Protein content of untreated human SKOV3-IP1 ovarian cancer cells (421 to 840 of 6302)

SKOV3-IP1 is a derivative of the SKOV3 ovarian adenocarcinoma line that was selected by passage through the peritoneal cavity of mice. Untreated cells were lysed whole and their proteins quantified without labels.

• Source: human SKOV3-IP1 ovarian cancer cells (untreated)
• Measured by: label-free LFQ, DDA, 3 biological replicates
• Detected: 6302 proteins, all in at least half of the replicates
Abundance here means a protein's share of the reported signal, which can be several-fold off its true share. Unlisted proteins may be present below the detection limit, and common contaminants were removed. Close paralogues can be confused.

| gene | name | share (ppm) |
| --- | --- | --- |
| PUF60 | Poly(U)-binding-splicing factor PUF60 | 470 |
| GLO1 | Lactoylglutathione lyase | 470 |
| PHB2 | Prohibitin-2 | 470 |
| EIF3B | Eukaryotic translation initiation factor 3 subunit B | 470 |
| FUS | RNA-binding protein FUS | 460 |
| RPS23 | Small ribosomal subunit protein uS12 | 460 |
| NNMT | Nicotinamide N-methyltransferase | 460 |
| EIF3C/EIF3CL | Eukaryotic translation initiation factor 3 subunit C | 460 |
| FSCN1 | Fascin | 460 |
| HMGA1 | High mobility group protein HMG-I/HMG-Y | 460 |
| VPS35 | Vacuolar protein sorting-associated protein 35 | 460 |
| COPB2 | Coatomer subunit beta' | 460 |
| RALY | RNA-binding protein Raly | 460 |
| ALDH7A1 | Alpha-aminoadipic semialdehyde dehydrogenase | 460 |
| SRSF1 | Serine/arginine-rich splicing factor 1 | 450 |
| PRDX5 | Peroxiredoxin-5, mitochondrial | 450 |
| TARS1 | Threonine--tRNA ligase 1, cytoplasmic | 450 |
| UBR4 | E3 ubiquitin-protein ligase UBR4 | 450 |
| DPYSL3 | Dihydropyrimidinase-related protein 3 | 450 |
| VDAC3 | Non-selective voltage-gated ion channel VDAC3 | 450 |
| TOP1 | DNA topoisomerase 1 | 450 |
| SOD1 | Superoxide dismutase [Cu-Zn] | 450 |
| ITGB4 | Integrin beta-4 | 450 |
| YARS1 | Tyrosine--tRNA ligase, cytoplasmic | 450 |
| ESYT1 | Extended synaptotagmin-1 | 450 |
| LGALS3 | Galectin-3 | 450 |
| NUMA1 | Nuclear mitotic apparatus protein 1 | 450 |
| UGDH | UDP-glucose 6-dehydrogenase | 450 |
| DCTN2 | Dynactin subunit 2 | 450 |
| MAP1B | Microtubule-associated protein 1B | 440 |
| NQO1 | NAD(P)H dehydrogenase [quinone] 1 | 440 |
| IARS1 | Isoleucine--tRNA ligase, cytoplasmic | 440 |
| BCAP31 | B-cell receptor-associated protein 31 | 440 |
| VAPA | Vesicle-associated membrane protein-associated protein A | 440 |
| NACA | Nascent polypeptide-associated complex subunit alpha, muscle-specific form | 440 |
| TPM1 | Tropomyosin alpha-1 chain | 440 |
| NOP56 | Nucleolar protein 56 | 440 |
| ACTR3 | Actin-related protein 3 | 440 |
| PSMC6 | 26S proteasome regulatory subunit 10B | 440 |
| SEPTIN2 | Septin-2 | 440 |
| SND1 | Staphylococcal nuclease domain-containing protein 1 | 440 |
| TUBB6 | Tubulin beta-6 chain | 440 |
| RPL22 | Large ribosomal subunit protein eL22 | 440 |
| HADHB | Trifunctional enzyme subunit beta, mitochondrial | 430 |
| RSL1D1 | Ribosomal L1 domain-containing protein 1 | 430 |
| CAPNS1 | Calpain small subunit 1 | 430 |
| SRRM2 | Serine/arginine repetitive matrix protein 2 | 430 |
| SMC4 | Structural maintenance of chromosomes protein 4 | 430 |
| RPS21 | Small ribosomal subunit protein eS21 | 430 |
| MKI67 | Proliferation marker protein Ki-67 | 430 |
| RPL9 | Large ribosomal subunit protein uL6 | 430 |
| TOP2A | DNA topoisomerase 2-alpha | 420 |
| APRT | Adenine phosphoribosyltransferase | 420 |
| ARHGAP1 | Rho GTPase-activating protein 1 | 420 |
| NASP | Nuclear autoantigenic sperm protein | 420 |
| HSD17B10 | 3-hydroxyacyl-CoA dehydrogenase type-2 | 420 |
| EDC4 | Enhancer of mRNA-decapping protein 4 | 420 |
| CTNNA1 | Catenin alpha-1 | 410 |
| DPYSL2 | Dihydropyrimidinase-related protein 2 | 410 |
| HSPB1 | Heat shock protein beta-1 | 410 |
| CRIP2 | Cysteine-rich protein 2 | 410 |
| TPD52L2 | Tumor protein D54 | 410 |
| PSMB7 | Proteasome subunit beta type-7 | 410 |
| MACF1 | Microtubule actin crosslinking factor 1 | 410 |
| SHMT2 | Serine hydroxymethyltransferase, mitochondrial | 410 |
| APEX1 | DNA repair nuclease/redox regulator APEX1 | 410 |
| COX4I1 | Cytochrome c oxidase subunit 4 isoform 1, mitochondrial | 410 |
| ATP5PD | ATP synthase peripheral stalk subunit d, mitochondrial | 410 |
| PSMD12 | 26S proteasome non-ATPase regulatory subunit 12 | 410 |
| RPS26/RPS26P11 | Small ribosomal subunit protein eS26 | 410 |
| MAT2A | S-adenosylmethionine synthase isoform type-2 | 410 |
| PSMB1 | Proteasome subunit beta type-1 | 410 |
| PGM1 | Phosphoglucomutase-1 | 410 |
| STAT1 | Signal transducer and activator of transcription 1-alpha/beta | 410 |
| MYO18A | Unconventional myosin-XVIIIa | 410 |
| CAV1 | Caveolin-1 | 410 |
| UBE2N/UBE2NL | Ubiquitin-conjugating enzyme E2 N | 400 |
| ALYREF | Aly/REF export factor | 400 |
| RPS15 | Small ribosomal subunit protein uS19 | 400 |
| SCP2 | Sterol carrier protein 2 | 400 |
| NIBAN2 | Protein Niban 2 | 400 |
| CNDP2 | Cytosolic non-specific dipeptidase | 400 |
| RPS17 | Small ribosomal subunit protein eS17 | 400 |
| GFPT1 | Glutamine--fructose-6-phosphate aminotransferase [isomerizing] 1 | 400 |
| CLTA | Clathrin light chain A | 400 |
| HMGB2 | High mobility group protein B2 | 400 |
| EIF3I | Eukaryotic translation initiation factor 3 subunit I | 400 |
| ARCN1 | Coatomer subunit delta | 400 |
| HYOU1 | Hypoxia up-regulated protein 1 | 400 |
| JPT1 | Jupiter microtubule associated homolog 1 | 400 |
| HNRNPH3 | Heterogeneous nuclear ribonucleoprotein H3 | 390 |
| CDV3 | Protein CDV3 homolog | 390 |
| HSD17B4 | Peroxisomal multifunctional enzyme type 2 | 390 |
| PNP | Purine nucleoside phosphorylase | 390 |
| STMN1 | Stathmin | 390 |
| PTGES3 | Prostaglandin E synthase 3 | 390 |
| B2M | Beta-2-microglobulin | 390 |
| API5 | Apoptosis inhibitor 5 | 390 |
| FEN1 | Flap endonuclease 1 | 390 |
| PPM1G | Protein phosphatase 1G | 390 |
| TBCA | Tubulin-specific chaperone A | 390 |
| WARS1 | Tryptophan--tRNA ligase, cytoplasmic | 390 |
| DNAJA1 | DnaJ homolog subfamily A member 1 | 390 |
| RAB6A | Ras-related protein Rab-6A | 380 |
| CHD4 | Chromodomain-helicase-DNA-binding protein 4 | 380 |
| HP1BP3 | Heterochromatin protein 1-binding protein 3 | 380 |
| SERPINB6 | Serpin B6 | 380 |
| HDGF | Hepatoma-derived growth factor | 380 |
| GART | Trifunctional purine biosynthetic protein adenosine-3 | 380 |
| RAD23B | UV excision repair protein RAD23 homolog B | 380 |
| FUBP1 | Far upstream element-binding protein 1 | 380 |
| EFHD2 | EF-hand domain-containing protein D2 | 380 |
| RPL24 | Large ribosomal subunit protein eL24 | 380 |
| CTSB | Cathepsin B | 380 |
| RANBP2 | E3 SUMO-protein ligase RanBP2 | 380 |
| TPM2 | Tropomyosin beta chain | 380 |
| NMT1 | Glycylpeptide N-tetradecanoyltransferase 1 | 370 |
| UPF1 | Regulator of nonsense transcripts 1 | 370 |
| PABPC4 | Polyadenylate-binding protein 4 | 370 |
| RBBP7 | Histone-binding protein RBBP7 | 370 |
| RPL30 | Large ribosomal subunit protein eL30 | 370 |
| SAR1A | Small COPII coat GTPase SAR1A | 370 |
| DHRS2 | Dehydrogenase/reductase SDR family member 2, mitochondrial | 370 |
| SMC1A | Structural maintenance of chromosomes protein 1A | 370 |
| DHX15 | ATP-dependent RNA helicase DHX15 | 370 |
| CCAR2 | Cell cycle and apoptosis regulator protein 2 | 370 |
| DEK | Protein DEK | 370 |
| SNRPD2 | Small nuclear ribonucleoprotein Sm D2 | 370 |
| BASP1 | Brain acid soluble protein 1 | 360 |
| RAB7A | Ras-related protein Rab-7a | 360 |
| LONP1 | Lon protease homolog, mitochondrial | 360 |
| PSMA4 | Proteasome subunit alpha type-4 | 360 |
| ACADVL | Very long-chain specific acyl-CoA dehydrogenase, mitochondrial | 360 |
| NCEH1 | Neutral cholesterol ester hydrolase 1 | 360 |
| SRSF3 | Serine/arginine-rich splicing factor 3 | 360 |
| TRA2B | Transformer-2 protein homolog beta | 360 |
| HINT1 | Adenosine 5'-monophosphoramidase HINT1 | 360 |
| PSMA3 | Proteasome subunit alpha type-3 | 360 |
| BANF1 | Barrier-to-autointegration factor | 360 |
| CBX5 | Chromobox protein homolog 5 | 360 |
| FABP5 | Fatty acid-binding protein 5 | 360 |
| S100A16 | Protein S100-A16 | 360 |
| ACACA | Acetyl-CoA carboxylase 1 | 360 |
| AKR1A1 | Aldo-keto reductase family 1 member A1 | 360 |
| SERPINH1 | Serpin H1 | 350 |
| RBM14 | RNA-binding protein 14 | 350 |
| ARPC4 | Actin-related protein 2/3 complex subunit 4 | 350 |
| CDC42 | Cell division control protein 42 homolog | 350 |
| RPS10 | Small ribosomal subunit protein eS10 | 350 |
| EIF4G2 | Eukaryotic translation initiation factor 4 gamma 2 | 350 |
| CKAP5 | Cytoskeleton-associated protein 5 | 350 |
| AHSA1 | Activator of 90 kDa heat shock protein ATPase homolog 1 | 350 |
| CPNE3 | Copine-3 | 350 |
| SRSF6 | Serine/arginine-rich splicing factor 6 | 350 |
| PSAT1 | Phosphoserine aminotransferase | 340 |
| MCM4 | DNA replication licensing factor MCM4 | 340 |
| TWF1 | Twinfilin-1 | 340 |
| ACSL3 | Fatty acid CoA ligase Acsl3 | 340 |
| HK1 | Hexokinase-1 | 340 |
| ATP5PB | ATP synthase peripheral stalk subunit b, mitochondrial | 340 |
| IGF2BP2 | Insulin-like growth factor 2 mRNA-binding protein 2 | 340 |
| PRRC2C | Protein PRRC2C | 340 |
| THRAP3 | Thyroid hormone receptor-associated protein 3 | 340 |
| RTN4 | Reticulon-4 | 340 |
| ARPC1B | Actin-related protein 2/3 complex subunit 1B | 340 |
| RPS6KA1 | Ribosomal protein S6 kinase alpha-1 | 340 |
| ANXA11 | Annexin A11 | 340 |
| ABCE1 | ATP-binding cassette sub-family E member 1 | 340 |
| GNAI3 | Guanine nucleotide-binding protein G(i) subunit alpha-3 | 340 |
| GLUD1 | Glutamate dehydrogenase 1, mitochondrial | 340 |
| QARS1 | Glutamine--tRNA ligase | 340 |
| SSRP1 | FACT complex subunit SSRP1 | 340 |
| ACOT7 | Cytosolic acyl coenzyme A thioester hydrolase | 340 |
| RPLP1 | Large ribosomal subunit protein P1 | 330 |
| EIF6 | Eukaryotic translation initiation factor 6 | 330 |
| FERMT2 | Fermitin family homolog 2 | 330 |
| CHMP4B | Charged multivesicular body protein 4b | 330 |
| ANXA6 | Annexin A6 | 330 |
| HCFC1 | Host cell factor 1 | 330 |
| EIF3E | Eukaryotic translation initiation factor 3 subunit E | 330 |
| RPL35A | Large ribosomal subunit protein eL33 | 330 |
| EIF5B | Eukaryotic translation initiation factor 5B | 330 |
| FKBP3 | Peptidyl-prolyl cis-trans isomerase FKBP3 | 330 |
| ANP32A | Acidic leucine-rich nuclear phosphoprotein 32 family member A | 330 |
| HNRNPAB | Heterogeneous nuclear ribonucleoprotein A/B | 330 |
| TRIM25 | E3 ubiquitin/ISG15 ligase TRIM25 | 330 |
| CHORDC1 | Cysteine and histidine-rich domain-containing protein 1 | 330 |
| NSFL1C | NSFL1 cofactor p47 | 330 |
| SARS1 | Serine--tRNA ligase, cytoplasmic | 330 |
| TCOF1 | Treacle protein | 330 |
| STAT3 | Signal transducer and activator of transcription 3 | 330 |
| RNPEP | Aminopeptidase B | 320 |
| MCM3 | DNA replication licensing factor MCM3 | 320 |
| RPL10/RPL10L | Large ribosomal subunit protein uL16 | 320 |
| TRAP1 | Heat shock protein 75 kDa, mitochondrial | 320 |
| DCTN1 | Dynactin subunit 1 | 320 |
| UGGT1 | UDP-glucose:glycoprotein glucosyltransferase 1 | 320 |
| MIF | Macrophage migration inhibitory factor | 320 |
| GSN | Gelsolin | 320 |
| PTGIS | Prostacyclin synthase | 320 |
| RANGAP1 | Ran GTPase-activating protein 1 | 320 |
| PRDX4 | Peroxiredoxin-4 | 320 |
| ZYX | Zyxin | 320 |
| DDX6 | Probable ATP-dependent RNA helicase DDX6 | 320 |
| PSMD8 | 26S proteasome non-ATPase regulatory subunit 8 | 320 |
| MARS1 | Methionine--tRNA ligase, cytoplasmic | 320 |
| B4DLN1 | Mitochondrial dicarboxylate carrier | 320 |
| UGP2 | UTP--glucose-1-phosphate uridylyltransferase | 310 |
| BCLAF1 | Bcl-2-associated transcription factor 1 | 310 |
| SMC3 | Structural maintenance of chromosomes protein 3 | 310 |
| DDX46 | Probable ATP-dependent RNA helicase DDX46 | 310 |
| NCKAP1 | Nck-associated protein 1 | 310 |
| PSMD14 | 26S proteasome non-ATPase regulatory subunit 14 | 310 |
| BTF3 | Transcription factor BTF3 | 310 |
| PRPF19 | Pre-mRNA-processing factor 19 | 310 |
| PSMD7 | 26S proteasome non-ATPase regulatory subunit 7 | 310 |
| RCC2 | Protein RCC2 | 310 |
| ERH | Enhancer of rudimentary homolog | 310 |
| IMPDH2 | Inosine-5'-monophosphate dehydrogenase 2 | 310 |
| PSMD4 | 26S proteasome non-ATPase regulatory subunit 4 | 310 |
| HM13 | Signal peptide peptidase | 310 |
| CAST | Calpastatin | 310 |
| CYB5R3 | NADH-cytochrome b5 reductase 3 | 310 |
| ETFA | Electron transfer flavoprotein subunit alpha, mitochondrial | 310 |
| MCM5 | DNA replication licensing factor MCM5 | 310 |
| SEC31A | Protein transport protein Sec31A | 310 |
| PPP1CB | Serine/threonine-protein phosphatase PP1-beta catalytic subunit | 310 |
| HLA-A | HLA class I histocompatibility antigen, A alpha chain | 300 |
| MCM2 | DNA replication licensing factor MCM2 | 300 |
| EEA1 | Early endosome antigen 1 | 300 |
| STAU1 | Double-stranded RNA-binding protein Staufen homolog 1 | 300 |
| TCEA1 | Transcription elongation factor A protein 1 | 300 |
| STRAP | Serine-threonine kinase receptor-associated protein | 300 |
| U2AF2 | Splicing factor U2AF 65 kDa subunit | 300 |
| SLC25A5 | ADP/ATP translocase 2 | 300 |
| EHD4 | EH domain-containing protein 4 | 300 |
| TNPO1 | Transportin-1 | 300 |
| ALDH1B1 | Aldehyde dehydrogenase X, mitochondrial | 300 |
| PSMA2 | Proteasome subunit alpha type-2 | 300 |
| SARNP | SAP domain-containing ribonucleoprotein | 300 |
| CBX3 | Chromobox protein homolog 3 | 300 |
| JPT2 | Jupiter microtubule associated homolog 2 | 300 |
| CTNND1 | Catenin delta-1 | 300 |
| SNRPD1 | Small nuclear ribonucleoprotein Sm D1 | 300 |
| DSTN | Destrin | 300 |
| ARPC3 | Actin-related protein 2/3 complex subunit 3 | 300 |
| MYH10 | Myosin-10 | 290 |
| ATP5F1C | ATP synthase F(1) complex subunit gamma, mitochondrial | 290 |
| NOP58 | Nucleolar protein 58 | 290 |
| TXNL1 | Thioredoxin-like protein 1 | 290 |
| S100A2 | Protein S100-A2 | 290 |
| PSMB4 | Proteasome subunit beta type-4 | 290 |
| RDX | Radixin | 290 |
| RAC1 | Ras-related C3 botulinum toxin substrate 1 | 290 |
| MAPK1 | Mitogen-activated protein kinase 1 | 290 |
| SRSF9 | Serine/arginine-rich splicing factor 9 | 290 |
| NAP1L4 | Nucleosome assembly protein 1-like 4 | 290 |
| CPNE1 | Copine-1 | 290 |
| SRP68 | Signal recognition particle subunit SRP68 | 290 |
| IDH1 | Isocitrate dehydrogenase [NADP] cytoplasmic | 290 |
| EIF3F | Eukaryotic translation initiation factor 3 subunit F | 290 |
| AKAP12 | A-kinase anchor protein 12 | 290 |
| ERLIN2 | Erlin-2 | 290 |
| FLII | Protein flightless-1 homolog | 280 |
| NSF | Vesicle-fusing ATPase | 280 |
| ACAT1 | Acetyl-CoA acetyltransferase, mitochondrial | 280 |
| YARS2 | Tyrosine--tRNA ligase, mitochondrial | 280 |
| ECPAS | Proteasome adapter and scaffold protein ECM29 | 280 |
| ADAR | Double-stranded RNA-specific adenosine deaminase | 280 |
| DBN1 | Drebrin | 280 |
| IPO9 | Importin-9 | 280 |
| CALD1 | Caldesmon | 280 |
| JUP | Junction plakoglobin | 280 |
| NAMPT | Nicotinamide phosphoribosyltransferase | 280 |
| PPP1R1B | Protein phosphatase 1 regulatory subunit 1B | 280 |
| SRP72 | Signal recognition particle subunit SRP72 | 280 |
| ETFB | Electron transfer flavoprotein subunit beta | 280 |
| TMOD3 | Tropomodulin-3 | 280 |
| VPS26A | Vacuolar protein sorting-associated protein 26A | 280 |
| LRRFIP1 | Leucine-rich repeat flightless-interacting protein 1 | 280 |
| HNRNPUL1 | Heterogeneous nuclear ribonucleoprotein U-like protein 1 | 280 |
| DNMT1 | DNA (cytosine-5)-methyltransferase 1 | 280 |
| CAPN2 | Calpain-2 catalytic subunit | 280 |
| ATXN2L | Ataxin-2-like protein | 280 |
| FARSB | Phenylalanine--tRNA ligase beta subunit | 280 |
| GTF2I | General transcription factor II-I | 280 |
| HMGCS1 | Hydroxymethylglutaryl-CoA synthase, cytoplasmic | 280 |
| SRP14 | Signal recognition particle 14 kDa protein | 280 |
| SRP9 | Signal recognition particle 9 kDa protein | 280 |
| AKR1D1 | Aldo-keto reductase family 1 member D1 | 280 |
| ACAT2 | Acetyl-CoA acetyltransferase, cytosolic | 280 |
| SRSF7 | Serine/arginine-rich splicing factor 7 | 270 |
| PCMT1 | Protein-L-isoaspartate(D-aspartate) O-methyltransferase | 270 |
| NUP93 | Nuclear pore complex protein Nup93 | 270 |
| LRRC47 | Leucine-rich repeat-containing protein 47 | 270 |
| GNG12 | Guanine nucleotide-binding protein G(I)/G(S)/G(O) subunit gamma-12 | 270 |
| CDC42BPB | Serine/threonine-protein kinase MRCK beta | 270 |
| H2AZ1/H2AZ2 | Histone H2A.Z | 270 |
| H3BN98 | 40S ribosomal protein S15a | 270 |
| CALU | Calumenin | 270 |
| SHTN1 | Shootin-1 | 270 |
| TJP1 | Tight junction protein 1 | 270 |
| DLST | Dihydrolipoyllysine-residue succinyltransferase component of 2-oxoglutarate dehydrogenase complex, mitochondrial | 270 |
| RAB5C | Ras-related protein Rab-5C | 270 |
| CTPS1 | CTP synthase 1 | 270 |
| CYFIP1 | Cytoplasmic FMR1-interacting protein 1 | 270 |
| ADSS2 | Adenylosuccinate synthetase isozyme 2 | 270 |
| EIF4A2 | Eukaryotic initiation factor 4A-II | 270 |
| UBE2I | SUMO-conjugating enzyme UBC9 | 260 |
| MCM7 | DNA replication licensing factor MCM7 | 260 |
| SOD2 | Superoxide dismutase [Mn], mitochondrial | 260 |
| EIF3G | Eukaryotic translation initiation factor 3 subunit G | 260 |
| MCM6 | DNA replication licensing factor MCM6 | 260 |
| IDH2 | Isocitrate dehydrogenase [NADP], mitochondrial | 260 |
| EIF2S2 | Eukaryotic translation initiation factor 2 subunit 2 | 260 |
| CD44 | CD44 antigen | 260 |
| ESD | S-formylglutathione hydrolase | 260 |
| RANBP3 | Ran-binding protein 3 | 260 |
| FXR1 | RNA-binding protein FXR1 | 260 |
| FDPS | Farnesyl pyrophosphate synthase | 260 |
| DSG2 | Desmoglein-2 | 260 |
| ELOC | Elongin-C | 250 |
| CSNK2A1/CSNK2A3 | Casein kinase II subunit alpha | 250 |
| TBCB | Tubulin-folding cofactor B | 250 |
| RPS27L | Ribosomal protein eS27-like | 250 |
| PDLIM7 | PDZ and LIM domain protein 7 | 250 |
| RPS24 | Small ribosomal subunit protein eS24 | 250 |
| LAP3 | Cytosol aminopeptidase | 250 |
| CMPK1 | UMP-CMP kinase | 250 |
| SUGT1 | Protein SGT1 homolog | 250 |
| EHD1 | EH domain-containing protein 1 | 250 |
| PRMT5 | Protein arginine N-methyltransferase 5 | 250 |
| ANXA7 | Annexin A7 | 250 |
| RAP1B/RAP1BL | Ras-related protein Rap-1b | 250 |
| FAM120A | Constitutive coactivator of PPAR-gamma-like protein 1 | 250 |
| IPO4 | Importin-4 | 250 |
| PFN2 | Profilin-2 | 250 |
| SRRT | Serrate RNA effector molecule homolog | 250 |
| FAU | Ubiquitin-like FUBI-ribosomal protein eS30 fusion protein | 250 |
| RPL36 | Large ribosomal subunit protein eL36 | 250 |
| VAT1 | Synaptic vesicle membrane protein VAT-1 homolog | 250 |
| ATP5MG | ATP synthase F(0) complex subunit g, mitochondrial | 250 |
| EIF5 | Eukaryotic translation initiation factor 5 | 250 |
| EPHA2 | Ephrin type-A receptor 2 | 250 |
| HSPA2 | Heat shock-related 70 kDa protein 2 | 250 |
| AP3B1 | AP-3 complex subunit beta-1 | 250 |
| NAA15 | N-alpha-acetyltransferase 15, NatA auxiliary subunit | 250 |
| SPAG9 | C-Jun-amino-terminal kinase-interacting protein 4 | 250 |
| CAT | Catalase | 250 |
| DPP3 | Dipeptidyl peptidase 3 | 240 |
| XRN2 | 5'-3' exoribonuclease 2 | 240 |
| AGPS | Alkyldihydroxyacetonephosphate synthase, peroxisomal | 240 |
| EIF3J | Eukaryotic translation initiation factor 3 subunit J | 240 |
| EEF1A2 | Elongation factor 1-alpha 2 | 240 |
| PGLS | 6-phosphogluconolactonase | 240 |
| IARS2 | Isoleucine--tRNA ligase, mitochondrial | 240 |
| LARP1 | La-related protein 1 | 240 |
| AIMP1 | Aminoacyl tRNA synthase complex-interacting multifunctional protein 1 | 240 |
| KLC1 | Kinesin light chain 1 | 240 |
| SEPTIN7 | Septin-7 | 240 |
| SNRPA | U1 small nuclear ribonucleoprotein A | 240 |
| SON | Protein SON | 240 |
| SAFB | Scaffold attachment factor B1 | 240 |
| TMED10 | Transmembrane emp24 domain-containing protein 10 | 240 |
| SUB1 | Activated RNA polymerase II transcriptional coactivator p15 | 240 |
| AIFM1 | Apoptosis-inducing factor 1, mitochondrial | 240 |
| FKBP4 | Peptidyl-prolyl cis-trans isomerase FKBP4 | 240 |
| COPS4 | COP9 signalosome complex subunit 4 | 240 |
| GNB4 | Guanine nucleotide-binding protein subunit beta-4 | 240 |
| UBTF | Nucleolar transcription factor 1 | 240 |
| IPO7 | Importin-7 | 240 |
| CD2AP | CD2-associated protein | 240 |
| DST | Dystonin | 240 |
| ANP32B | Acidic leucine-rich nuclear phosphoprotein 32 family member B | 240 |
| PITRM1 | Presequence protease, mitochondrial | 240 |
| PSME3 | Proteasome activator complex subunit 3 | 240 |
| DBI | Acyl-CoA-binding protein | 240 |
| SKP1 | S-phase kinase-associated protein 1 | 240 |
| AP2A1 | AP-2 complex subunit alpha-1 | 230 |
| TXLNA | Alpha-taxilin | 230 |
| NSUN2 | RNA cytosine C(5)-methyltransferase NSUN2 | 230 |
| RAB10 | Ras-related protein Rab-10 | 230 |
| ATAD3A | ATPase family AAA domain-containing protein 3A | 230 |
| SLC25A24 | Mitochondrial adenyl nucleotide antiporter SLC25A24 | 230 |
| PML | Protein PML | 230 |
| AK2 | Adenylate kinase 2, mitochondrial | 230 |
| PDHB | Pyruvate dehydrogenase E1 component subunit beta, mitochondrial | 230 |
| HPRT1 | Hypoxanthine-guanine phosphoribosyltransferase | 230 |
| TSPYL1 | Testis-specific Y-encoded-like protein 1 | 230 |
| SNX2 | Sorting nexin-2 | 230 |
| CAPN1 | Calpain-1 catalytic subunit | 230 |
| PTGR1 | Prostaglandin reductase 1 | 230 |
| PNN | Pinin | 230 |
| NPLOC4 | Nuclear protein localization protein 4 homolog | 230 |
| DDOST | Dolichyl-diphosphooligosaccharide--protein glycosyltransferase 48 kDa subunit | 230 |
| HNRNPDL | Heterogeneous nuclear ribonucleoprotein D-like | 230 |
| RHOC | Rho-related GTP-binding protein RhoC | 230 |
| HSDL2 | Hydroxysteroid dehydrogenase-like protein 2 | 230 |
| SEPTIN11 | Septin-11 | 230 |
| COX5A | Cytochrome c oxidase subunit 5A, mitochondrial | 230 |
| SNU13 | NHP2-like protein 1 | 230 |
| PGAM5 | Serine/threonine-protein phosphatase PGAM5, mitochondrial | 230 |
| FBL | rRNA 2'-O-methyltransferase fibrillarin | 230 |
| BLMH | Bleomycin hydrolase | 230 |
| GRHPR | Glyoxylate reductase/hydroxypyruvate reductase | 220 |
| SNRNP70 | U1 small nuclear ribonucleoprotein 70 kDa | 220 |
| PSMB2 | Proteasome subunit beta type-2 | 220 |
| ILK | Scaffold protein ILK | 220 |
| ACIN1 | Apoptotic chromatin condensation inducer 1 | 220 |
| DNAJC7 | DnaJ homolog subfamily C member 7 | 220 |
| DYNC1I2 | Cytoplasmic dynein 1 intermediate chain 2 | 220 |
| SF3A3 | Splicing factor 3A subunit 3 | 220 |
| MYO1C | Unconventional myosin-Ic | 220 |
| DYNLL1 | Dynein light chain 1, cytoplasmic | 220 |
| UBAP2L | Ubiquitin-associated protein 2-like | 220 |
| UQCRC2 | Cytochrome b-c1 complex subunit 2, mitochondrial | 220 |
| HNRNPUL2 | Heterogeneous nuclear ribonucleoprotein U-like protein 2 | 220 |
| CLIP1 | CAP-Gly domain-containing linker protein 1 | 220 |
| TXNDC12 | Thioredoxin domain-containing protein 12 | 220 |
| AFG3L2 | Mitochondrial inner membrane m-AAA protease component AFG3L2 | 220 |